**GAS5 1,3-beta-glucanosyltransferase GAS5 in Saccharomyces cerevisiae**

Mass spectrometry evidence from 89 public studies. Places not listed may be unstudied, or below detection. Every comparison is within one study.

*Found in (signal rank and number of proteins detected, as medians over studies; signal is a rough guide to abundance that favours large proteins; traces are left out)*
colonies: #570 of 2500 (1 study)
cultured cells: #720 of 3000 (76 studies, middle half 580 to 1000)
meiotic cells: #1100 of 2600 (1 study)

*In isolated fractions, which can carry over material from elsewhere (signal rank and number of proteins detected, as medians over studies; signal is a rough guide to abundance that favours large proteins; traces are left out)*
cultured cells, vacuolar membrane: #180 of 2600 (1 study)
cultured cells, carbonate-washed membranes: #290 of 2900 (1 study)
cultured cells, ER membranes, Rtn1 immunoisolation: #270 of 2300 (1 study)
cultured cells, pellet fraction (high molecular weight complexes): #180 of 830 (1 study)
cultured cells, 6,000 g pellet: #400 of 4000 (1 study)
cultured cells, ER membranes, Elo3 immunoisolation: #300 of 2100 (1 study)
cultured cells, 12,000 g pellet: #410 of 3600 (1 study)
cultured cells, insoluble fraction: #370 of 3000 (2 studies, 300 to 450)
cultured cells, 1,000 g pellet: #500 of 3900 (1 study)
cultured cells, 3,000 g pellet: #520 of 3900 (1 study)
cultured cells, vacuoles: #420 of 2000 (2 studies, 300 to 540)
cultured cells, crude membranes: #780 of 3500 (1 study)
cultured cells, 24,000 g pellet: #930 of 3400 (1 study)

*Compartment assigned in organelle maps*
plasma membrane: yeast cells

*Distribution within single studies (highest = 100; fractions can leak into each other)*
fractions of cultured cells: carbonate-washed membranes 100, ER membranes, Rtn1 immunoisolation 93, crude membranes 42, whole 27
fractions of cultured cells: 100 kDa filter retentate 100, 50 kDa filter retentate 59, 30 kDa filter retentate 6
fractions of cultured cells: 6,000 g pellet 100, 3,000 g pellet 95, 1,000 g pellet 91, 12,000 g pellet 73, down to 78,000 g pellet 1

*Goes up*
nitrogen limitation (C/N 30) vs carbon limitation, in Saccharomyces cerevisiae chemostat cultures at dilution rate 0.2 per hour: 1.4× (n=2)
nitrogen limitation (C/N 50) vs carbon limitation, in Saccharomyces cerevisiae chemostat cultures at dilution rate 0.2 per hour: 1.5× (n=2)
NatB catalytic subunit (naa20) knockout vs wild type, both in synthetic complete medium at 30 °C, in BY4741 yeast cells: 1.8× (n=4)
10 h vs 0 h in sporulation medium, in diploid SK1 budding yeast cells: 1.5× (n=3)
nocodazole mitotic arrest (90 min) vs early S-phase (30 min) after release from G1, in W303 Saccharomyces cerevisiae cells synchronized in G1 with alpha factor and released: 1.4× (n=3)

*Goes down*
two-compartment scale-down system with glucose gradients vs single well-mixed chemostat, in glucose-limited chemostat cultures of Saccharomyces cerevisiae CEN.PK113-7D: 1.7× (n=18)
Zeocin vs untreated, in wild-type cells, in chromatin fraction of alpha-factor G1-arrested Saccharomyces cerevisiae cells: 1.8× (n=3)
spe1 deletion vs wild type, both under 6 h nitrogen starvation, in Saccharomyces cerevisiae BY4741 yeast cells: 1.7× (n=4)
desiccated and rehydrated soluble fraction vs total lysate, in clarified lysate of Saccharomyces cerevisiae BY4742 cells from log-phase culture: 1.7× (n=3)
prior heat shock vs no heat shock, 1 h glucose starvation with antimycin A, in haploid Saccharomyces cerevisiae cells grown in SCD medium: 2.5× (n=4)

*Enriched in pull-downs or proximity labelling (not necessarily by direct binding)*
eGFP-Atg8 pull-down (wild-type Ede1) vs untagged control, in anti-GFP pull-downs from rapamycin-treated Saccharomyces cerevisiae cells: 16× (n=4)

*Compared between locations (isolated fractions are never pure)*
pellet vs supernatant fraction, unstressed, in high-speed sedimentation fractions of cross-linked lysate of Saccharomyces cerevisiae cells expressing Myc-tagged Tpk3: 10× higher (n=3)
Elo3-isolated ER membranes vs whole cell lysate, in Saccharomyces cerevisiae cells expressing Elo3 bait grown in SCD complete medium: 6.6× higher (n=3)
Rtn1-isolated ER membranes vs whole cell lysate, in Saccharomyces cerevisiae cells expressing Rtn1 bait grown in SCD complete medium: 7.2× higher (n=3)